**Ap3m1 AP-3 complex subunit mu-1 in Mus musculus**

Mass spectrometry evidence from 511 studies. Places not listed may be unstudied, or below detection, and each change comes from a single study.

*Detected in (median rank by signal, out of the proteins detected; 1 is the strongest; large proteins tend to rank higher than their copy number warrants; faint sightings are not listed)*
- cultured microglia [no. 1200 of 7000 (1 study)]
- peritoneal macrophages [no. 1200 of 6800 (1 study)]
- spinal cord macrophages [no. 1400 of 8400 (1 study)]
- preosteoclasts [no. 1200 of 5600 (1 study)]
- C2C12 cells [no. 1300 of 6100 (2 studies, 1000 to 1500)]
- IMG microglial cells [no. 1500 of 7700 (2 studies, 1400 to 1500)]
- ML-1 cells [no. 1400 of 7000 (1 study)]
- hippocampal neurons [no. 1500 of 7300 (2 studies, 1200 to 1700)]
- B16-F10 cells [no. 1500 of 7400 (1 study)]
- lung neutrophils [no. 1100 of 4200 (1 study)]
- liver-recruited macrophages [no. 1200 of 4600 (1 study)]
- spinal cord stem cell cultures [no. 1300 of 4900 (1 study)]
- BV-2 cells [no. 1400 of 6000 (5 studies, 820 to 3700)]
- bone marrow-derived macrophages (Mus musculus with Mycobacterium avium) [no. 850 of 2100 (1 study)]
- pancreas [no. 1500 of 7000 (3 studies, 1400 to 1600)]
- Hoxb8-derived macrophages [no. 1400 of 5100 (2 studies, 1300 to 1400)]
- alveolar type 2 cells [no. 1200 of 3700 (1 study)]
- bone marrow-derived dendritic cells (Mus musculus with Murine coronavirus) [no. 960 of 2600 (1 study)]
- nucleus pulposus [no. 1300 of 4300 (1 study)]
- bone marrow-derived macrophages [no. 1300 of 4300 (12 studies, middle half 940 to 1900)]
- Neuro-2a cells [no. 1700 of 6900 (3 studies, 1200 to 2500)]
- pericytes [no. 1400 of 5000 (1 study)]
- mixed forebrain culture [no. 1200 of 3300 (1 study)]
- lineage-negative bone marrow cells [no. 1300 of 4000 (1 study)]
- forebrain [no. 1800 of 7600 (1 study)]
- submandibular gland [no. 1300 of 3900 (1 study)]
- primary neurons [no. 2100 of 9200 (1 study)]
- microglia [no. 1600 of 5600 (10 studies, middle half 1500 to 2600)]
- somites [no. 1900 of 7500 (1 study)]
- bone marrow [no. 1800 of 6200 (3 studies, 1500 to 2600)]
- splenic red pulp macrophages [no. 1800 of 6400 (1 study)]
- subcutaneous adipose tissue [no. 1800 of 6200 (2 studies)]
- B cells [no. 1900 of 6800 (2 studies, 1200 to 2500)]
- pancreatic islets [no. 1700 of 5900 (5 studies, 970 to 2000)]
- gastric epithelial cells [no. 1500 of 4400 (1 study)]
- dorsal root ganglion [no. 2100 of 7900 (3 studies, 1300 to 2500)]
- skin fibroblasts [no. 1700 of 5400 (1 study)]
- calvarial osteoblasts [no. 1600 of 4800 (1 study)]
- gonadal white adipocytes [no. 2100 of 7600 (1 study)]
- tenocytes [no. 1900 of 6200 (1 study)]
- cortical thymic epithelial cells [no. 1300 of 2900 (1 study)]
- anterior presomitic mesoderm [no. 2100 of 7500 (1 study)]
- sublingual gland [no. 1500 of 3900 (1 study)]
- alveolar macrophages [no. 1500 of 4000 (1 study)]
- MutuDC cells [no. 1900 of 6400 (1 study)]
- midbrain [no. 1700 of 5100 (1 study)]
- lacrimal gland [no. 930 of 1500 (1 study)]
- nucleus accumbens [no. 1800 of 5400 (1 study)]
- large intestine [no. 2100 of 7300 (1 study)]
- lymph node fibroblastic reticular cells [no. 1300 of 2800 (1 study)]
- activated B cells [no. 2200 of 7800 (2 studies, 1900 to 2400)]
- GT1-7 cells [no. 1500 of 3700 (1 study)]
- E0771 cells [no. 1900 of 6000 (1 study)]
- iKras PDAC cells [no. 1800 of 5100 (1 study)]
- osteoclasts [no. 1500 of 3400 (1 study)]
- fibroblasts [no. 2000 of 6400 (2 studies, 1800 to 2200)]
- embryo head [no. 2200 of 7400 (1 study)]
- cancer-associated fibroblasts [no. 1900 of 5500 (1 study)]
- immortalized macrophages [no. 1800 of 4900 (1 study)]
- gonadal adipose tissue [no. 2000 of 6400 (1 study)]
- colon [no. 1700 of 4400 (8 studies, middle half 1600 to 2300)]
- blood progenitor cells [no. 2300 of 8300 (1 study)]
- macrophages [no. 1900 of 5500 (2 studies, 1800 to 1900)]
- Paneth cells (Mus musculus with Salmonella enterica) [no. 1700 of 4600 (1 study)]
- neuroblastoma tumor [no. 2300 of 8200 (2 studies, 1700 to 3000)]
- thoracic aorta [no. 2300 of 7900 (1 study)]
- head [no. 2000 of 5800 (1 study)]
- cardiac outflow tract [no. 2100 of 6200 (1 study)]
- cortical cultures (Mus musculus with Human alphaherpesvirus 1) [no. 1700 of 4100 (1 study)]
- Paneth cells [no. 1800 of 4600 (1 study)]
- brainstem [no. 1800 of 5000 (2 studies, 1400 to 2300)]
- bone marrow monocytes [no. 1700 of 4100 (1 study)]
- posterior presomitic mesoderm [no. 2300 of 7400 (1 study)]
- B16 cells [no. 2000 of 5600 (1 study)]
- liver endothelial cells [no. 1700 of 4100 (1 study)]
- jejunum [no. 2300 of 7600 (2 studies, 1900 to 2700)]
- adipose tissue [no. 2200 of 6500 (1 study)]
- cortical neurons [no. 2000 of 5500 (7 studies, 1400 to 2500)]
- bone marrow neutrophils [no. 1700 of 4000 (3 studies, 1700 to 2300)]
- monocytic MDSCs [no. 1200 of 1900 (1 study)]
- visceral adipose tissue [no. 2100 of 6300 (2 studies, 1700 to 2500)]
- prostate [no. 1500 of 3100 (2 studies, 1400 to 1600)]
- lens [no. 1500 of 3100 (2 studies, 1200 to 1700)]
- 3T3-L1 adipocytes [no. 1500 of 3000 (1 study)]
- embryo [no. 2000 of 5400 (2 studies, 1800 to 2100)]
- immortalized bone marrow-derived macrophages [no. 2000 of 5400 (2 studies, 1600 to 2400)]
- proximal colon [no. 2100 of 5900 (1 study)]
- lung [no. 2100 of 6000 (14 studies, middle half 1800 to 2600)]
- spermatocytes [no. 2300 of 7000 (1 study)]
- spinal cord neural stem cells [no. 2000 of 5400 (1 study)]
- distal colon [no. 2100 of 6000 (1 study)]
- subcutaneous white adipose tissue [no. 2100 of 6100 (3 studies, 1600 to 3100)]
- ovary [no. 2300 of 6900 (2 studies, 2100 to 2500)]
- cytotoxic T cells [no. 2300 of 6600 (5 studies, 1800 to 2300)]
- LLC cells [no. 2100 of 5500 (1 study)]
- blood myeloid cells [no. 2200 of 6000 (1 study)]
- bone marrow-derived dendritic cells [no. 1500 of 2900 (2 studies, 1400 to 1600)]
- kidney glomerulus [no. 2600 of 8800 (1 study)]
- small cell lung cancer cells [no. 2100 of 5700 (1 study)]
- NIH-3T3 cells [no. 2100 of 5300 (6 studies, 1800 to 3800)]
- reticulocytes [no. 1200 of 1900 (1 study)]
- astrocytes [no. 2400 of 6800 (2 studies, 1600 to 3100)]
- corpus callosum [no. 2000 of 5100 (2 studies, 1600 to 2500)]
- thymus [no. 2500 of 7800 (3 studies, 2000 to 2800)]
- hypothalamus [no. 2300 of 6200 (6 studies, 1500 to 4200)]
- stomach [no. 2500 of 7700 (3 studies, 2300 to 2600)]
- embryonic fibroblasts [no. 2000 of 5000 (23 studies, middle half 1700 to 2400)]
- ileum [no. 2300 of 6100 (1 study)]
- natural killer cells [no. 2000 of 4600 (2 studies, 1900 to 2000)]
- lung tumor [no. 2000 of 5000 (2 studies, 1900 to 2200)]
- neural stem cells [no. 2300 of 6500 (2 studies, 2300 to 2400)]
- CLU177 cells [no. 1900 of 4100 (1 study)]
- kidney [no. 2200 of 5700 (19 studies, middle half 2000 to 2500)]
- right atrium [no. 2200 of 5500 (2 studies, 1900 to 2400)]
- pluripotent stem cells [no. 2500 of 7000 (1 study)]
- hepatocytes [no. 2600 of 7700 (2 studies, 2400 to 2800)]
- bone marrow pro/pre-B cells [no. 1900 of 4200 (1 study)]
- bEnd.3 cells [no. 2200 of 5300 (2 studies, 1800 to 2500)]
- round spermatids [no. 2300 of 6100 (2 studies, 2000 to 2600)]
- peritoneal exudate cells [no. 2100 of 4700 (1 study)]
- MPC3 cells [no. 1500 of 2500 (1 study)]
- cardiomyocytes [no. 2300 of 5800 (2 studies, 1900 to 2700)]
- glomeruli [no. 3000 of 9700 (1 study)]
- lung adenocarcinoma cells [no. 2200 of 5500 (1 study)]
- embryonic cerebral cortex [no. 2400 of 6200 (2 studies, 2200 to 2500)]
- γδT17 cells [no. 2300 of 6100 (1 study)]
- Pfa1 cells [no. 1900 of 4100 (1 study)]
- reprogrammed hepatocytes [no. 1900 of 3800 (1 study)]
- TtT/GF cells [no. 1300 of 2000 (1 study)]
- spleen [no. 2500 of 6600 (11 studies, middle half 1900 to 2800)]
- LM3 cells [no. 2300 of 5800 (1 study)]
- RAW264.7 cells [no. 2200 of 5100 (4 studies, 950 to 2900)]
- muscle stem cells [no. 2400 of 5900 (2 studies, 2000 to 2700)]
- striatum [no. 2400 of 6100 (6 studies, 1500 to 4500)]
- blastocyst [no. 2200 of 5100 (2 studies, 1900 to 2600)]
- liver [no. 2300 of 5200 (62 studies, middle half 2000 to 2700)]
- skin [no. 2300 of 5500 (2 studies, 1800 to 2900)]
- cortical cultures [no. 2000 of 4200 (1 study)]
- Hoxb8-derived neutrophils [no. 2000 of 3900 (1 study)]
- brain [no. 2400 of 5900 (28 studies, middle half 2000 to 2900)]
- spinal cord [no. 1800 of 3400 (4 studies, 1100 to 3300)]
- left atrium [no. 2300 of 5300 (2 studies, 2200 to 2400)]
- cerebellum [no. 2500 of 6000 (5 studies, 1300 to 3300)]
- pancreatic cancer organoids [no. 2300 of 5100 (1 study)]
- MIN6 cells [no. 2400 of 5600 (2 studies, 1300 to 3400)]
- neural progenitor cells [no. 2200 of 4600 (2 studies, 1400 to 3000)]
- AML cells [no. 2400 of 5600 (1 study)]
- cultured hippocampal neurons [no. 2100 of 4400 (1 study)]
- neural retina [no. 2500 of 6200 (2 studies, 2400 to 2600)]
- testis [no. 2500 of 5900 (7 studies, 1400 to 4400)]
- neocortex [no. 2300 of 5100 (1 study)]
- peritoneal mast cells [no. 2200 of 4700 (1 study)]
- gastruloids [no. 2300 of 5000 (1 study)]
- synovial fluid cells [no. 1800 of 3100 (1 study)]
- cortical neurons (Mus musculus with West Nile virus) [no. 2300 of 4800 (1 study)]
- Ba/F3 cells [no. 2400 of 5300 (2 studies, 1700 to 3100)]
- MII oocytes [no. 2400 of 5200 (2 studies, 2100 to 2700)]
- CGR8 cells [no. 2600 of 6000 (1 study)]
- CD8+ T cells [no. 2700 of 6700 (11 studies, middle half 2000 to 3300)]
- spleen B cells [no. 2600 of 5900 (2 studies, 2200 to 3000)]
- muscle [no. 2000 of 3500 (1 study)]
- inhibitory forebrain neurons [no. 2100 of 3800 (1 study)]
- oocytes and preimplantation embryos [no. 1700 of 2600 (1 study)]
- mast cells [no. 2700 of 6600 (1 study)]
- intestinal epithelial cells [no. 2900 of 7300 (1 study)]
- intestinal organoids [no. 2500 of 5300 (2 studies, 2400 to 2500)]
- oocytes [no. 2100 of 3700 (3 studies, 1900 to 2300)]
- brain endothelial cells [no. 2500 of 5500 (3 studies, 2400 to 3200)]
- CD4+ T cells [no. 2900 of 7100 (7 studies, 2700 to 4400)]
- mIMCD-3 cells [no. 2500 of 5100 (2 studies, 2400 to 2600)]
- kidney tubules [no. 2700 of 6100 (2 studies, 2600 to 2800)]
- colon epithelial cells [no. 2400 of 4700 (5 studies, 2000 to 2400)]
- podocytes [no. 2600 of 5500 (2 studies, 2200 to 2900)]
- MEF cells [no. 2500 of 5100 (1 study)]
- hippocampus [no. 2600 of 5500 (21 studies, middle half 2200 to 3200)]
- brown adipose tissue [no. 2700 of 6000 (5 studies, 2200 to 3900)]
- embryonic stem cells [no. 2500 of 5100 (20 studies, middle half 2100 to 2900)]
- heart left ventricle [no. 2500 of 5100 (2 studies, 1600 to 3400)]
- late 2-cell embryo [no. 2600 of 5200 (2 studies, 2200 to 2900)]
- primary myoblasts [no. 2700 of 6000 (1 study)]
- full-grown oocytes [no. 2200 of 3800 (2 studies, 1800 to 2600)]
- epididymal white adipose tissue [no. 2600 of 5500 (4 studies, 1800 to 2900)]
- retinal progenitor cells [no. 2500 of 4700 (1 study)]
- liver sinusoidal endothelial cells [no. 2900 of 6500 (1 study)]
- forepaw [no. 2100 of 3500 (1 study)]
- intestine [no. 3200 of 7600 (3 studies, 3000 to 3900)]
- paw skin [no. 3000 of 6900 (2 studies, 2800 to 3300)]
- late 1-cell embryo [no. 2600 of 5200 (2 studies, 2200 to 3100)]
- tendon [no. 2200 of 3600 (1 study)]
- Hepa 1-6 cells [no. 2900 of 6100 (2 studies, 2700 to 3000)]
- naive CD8+ T cells [no. 2400 of 4300 (1 study)]
- lung fibroblasts [no. 3100 of 7100 (1 study)]
- back skin [no. 2200 of 3600 (1 study)]
- T cells [no. 3100 of 6800 (2 studies, 2700 to 3500)]
- calvaria [no. 2500 of 4600 (1 study)]
- cerebral cortex [no. 3000 of 6600 (9 studies, middle half 2200 to 3700)]
- hepatoma cells [no. 3500 of 8600 (1 study)]
- small intestine [no. 2900 of 6000 (2 studies, 2800 to 3000)]
- glomerulus [no. 2400 of 4100 (2 studies, 2300 to 2600)]
- colon (Mus musculus with Citrobacter rodentium) [no. 2600 of 4700 (1 study)]
- KPK cells [no. 2300 of 3700 (1 study)]
- activated splenocytes [no. 2700 of 5000 (1 study)]
- mini-oocytes [no. 3000 of 6000 (1 study)]
- spleen T cells [no. 2200 of 3300 (1 study)]
- spermatogonia [no. 3000 of 5900 (2 studies)]
- skeletal muscle [no. 3400 of 7500 (2 studies, 2900 to 3900)]
- forearm bone [no. 3100 of 6400 (1 study)]
- cortico-hippocampal neurons [no. 2400 of 3800 (1 study)]
- KP-1 cells [no. 2400 of 3600 (1 study)]
- Hoxb8 progenitor cells [no. 2700 of 4800 (1 study)]
- prefrontal cortex [no. 3100 of 6200 (3 studies, 2900 to 3300)]
- right ventricle [no. 2800 of 4900 (3 studies, 2400 to 2800)]
- kidney medullary cells [no. 2600 of 4200 (1 study)]
- AML12 cells [no. 2600 of 4100 (3 studies, 2100 to 2600)]
- left ventricle [no. 2800 of 4900 (4 studies, 2400 to 3600)]
- sciatic nerve [no. 3000 of 5500 (4 studies, 1000 to 3700)]
- retina [no. 3300 of 6700 (4 studies, 3100 to 4400)]
- C2C12 myotubes [no. 2900 of 5400 (2 studies, 2200 to 3700)]
- small intestine epithelium [no. 2800 of 4900 (1 study)]
- J774A.1 cells [no. 3200 of 5900 (1 study)]
- soleus muscle [no. 2900 of 5100 (2 studies, 2900 to 3000)]
- circle of Willis [no. 2600 of 4000 (1 study)]
- T-cell blasts [no. 2700 of 4100 (1 study)]
- NCU10K cells [no. 2500 of 3600 (1 study)]
- cecum [no. 2800 of 4200 (1 study)]
- glomerular endothelial cells [no. 2700 of 4000 (1 study)]
- colon epithelium (Mus musculus with Citrobacter rodentium) [no. 3500 of 6300 (1 study)]
- heart [no. 3100 of 4900 (13 studies, middle half 2400 to 3400)]
- lymph node T cells [no. 3800 of 7000 (1 study)]
- preCFU-E bone marrow progenitors [no. 3000 of 4400 (1 study)]
- cortex [no. 3700 of 6700 (1 study)]
- pelvis [no. 3600 of 6100 (1 study)]
- BMA3.1A7 cells [no. 3400 of 5500 (1 study)]
- femur [no. 3700 of 6200 (1 study)]
- dentate gyrus [no. 3300 of 4700 (1 study)]
- N9 microglia [no. 3900 of 6300 (1 study)]
- thalamus [no. 4600 of 8800 (1 study)]
- Th17 cells [no. 3900 of 6000 (1 study)]
- pancreatic epithelial cells [no. 3700 of 5400 (1 study)]
- Th2 cells [no. 4400 of 7200 (2 studies, 4300 to 4500)]
- pancreatic cancer cells [no. 4600 of 7100 (1 study)]

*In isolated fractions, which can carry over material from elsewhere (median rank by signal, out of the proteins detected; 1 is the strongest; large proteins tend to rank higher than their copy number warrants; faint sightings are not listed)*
- B16-F10 cells, protein aggregates [no. 320 of 1400 (1 study)]
- inferior colliculus, synaptosome-enriched P2 fraction [no. 690 of 4700 (1 study)]
- liver, extracellular matrix [no. 620 of 2800 (1 study)]
- cortical neuron neurites, neurites [no. 1000 of 4500 (1 study)]
- C2C12 cells, cytoplasm [no. 1300 of 6900 (1 study)]
- striatum, synaptosomes [no. 1600 of 7800 (1 study)]
- cortical neuron soma, soma [no. 1500 of 5800 (1 study)]
- bone marrow, cytoplasm [no. 1800 of 7300 (1 study)]
- lung, nuclear extract [no. 2000 of 7400 (1 study)]
- hippocampus, cytosol [no. 2100 of 7800 (1 study)]

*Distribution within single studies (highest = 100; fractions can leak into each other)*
- cultured microglia 100, BV-2 cells 72, microglia 32
- brain 100, bone marrow 74, large intestine 68, spleen 65, down to skeletal muscle 23
- dorsal root ganglion 100, paw skin 64, dorsal spinal cord 54, sciatic nerve 40
- fractions of neural stem cells: whole 100, cytosol 91, nucleus 34
- fractions of 4T1 cells: blebbisomes 100, large extracellular vesicles 97, small extracellular vesicles 62, 2800 g pellet 49, down to motile vesicles 23

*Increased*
- Compound 27 Elovl1 inhibitor (7 days) vs vehicle [membrane fraction of bone marrow cells from INR leukemic mice co-cultured with bone marrow endothelial cells]: 2.1-fold (n=3)
- Beng50 vs untreated, wild-type cells [cultured mouse cells with wild-type ZNG1]: 1.7-fold (n=4)
- day 4 neutrophils vs day 0 progenitors, control cells [neutrophils differentiated from mouse Hoxb8 cells for 4 days vs mouse Hoxb8 cell-derived progenitors, before differentiation]: 1.8-fold (n=3)
- ethanol vs untreated, in Bbs4 knockout cells [mouse kidney medullary (KM) cells]: 3.1-fold (n=3)
- smooth muscle-specific LRP1 knockout vs wild type [superior mesenteric artery of 14-week-old mice]: 1.6-fold (n=4)
- NHWD870 (4 mg/kg, 3 weeks) vs untreated [testis of six-week-old male C57 mice]: 1.4-fold (n=3)

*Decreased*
- anti-CD40 + IL-4 (40 h) vs naive [B cells purified from lymph nodes of adult C57BL/6 mice]: 1.7-fold (n=3)
- anti-IgM + IL-4 (40 h) vs naive [B cells purified from lymph nodes of adult C57BL/6 mice]: 1.8-fold (n=3)
- wild-type C. rodentium-attached cells (6 dpi) vs uninfected [EpCAM+ colonic epithelial cells sorted from distal colon of C57BL/6 mice]: 1.5-fold (n=3)
- CRM12 C. rodentium-attached cells (6 dpi) vs uninfected [EpCAM+ colonic epithelial cells sorted from distal colon of C57BL/6 mice]: 1.6-fold (n=3)
- CHIR99021 only (PD0325901 withdrawn) for 3 days vs 2iL [mouse E14Tg2a embryonic stem cells]: 1.5-fold (n=3)
- LPS (6 h) vs untreated, in MARCKS knockout cells [immortalized mouse macrophages with CRISPR MARCKS knockout]: 1.9-fold (n=3)
- LPS (24 h) vs untreated, in MARCKS knockout cells [immortalized mouse macrophages with CRISPR MARCKS knockout]: 2-fold (n=3)
- osmotic stress (sucrose 450 mosm/L, 24 h) vs control medium, both mock transfected [mouse embryonic fibroblast (MEF) cells]: 1.5-fold (n=5)

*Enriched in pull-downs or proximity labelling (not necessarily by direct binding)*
- LNPK BioID pull-down vs luciferase BioID control [BioID streptavidin pull-downs from cultured mouse cortical neurons]: 2.8-fold (n=3)
- anti-TPR IP vs control rabbit serum IP [immunoprecipitates from wild-type E16.5 foetal testes of mice]: 3.3-fold (n=3)
- APEX2 labeling vs APEX2-negative control [streptavidin pull-downs from striatum of adult mice with APEX2 expressed in dopaminergic neurons]: quantified only in Str APEX2 (n=4)

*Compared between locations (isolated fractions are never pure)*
- MoVes vs large EVs [extracellular vesicles from mouse 4T1 breast cancer cells]: 4.1-fold lower (n=3)
- brain capillary fraction vs whole brain lysate [Mus musculus]: 1.6-fold lower (n=4)
- dorsal spinal cord vs dorsal root ganglia [Mus musculus]: 1.9-fold lower (n=6)
- kidney vs brain [Mus musculus]: 1.4-fold higher (n=2)
- left atrium vs left ventricle [heart tissue of mice]: 1.7-fold higher (n=3)
- nucleus vs whole cell input [mouse neural stem cells]: 2.8-fold lower (n=4)
- nucleus vs cytosol [mouse neural stem cells]: 2.7-fold lower (n=4)
- right atrium vs right ventricle [heart tissue of mice]: 1.6-fold higher (n=3)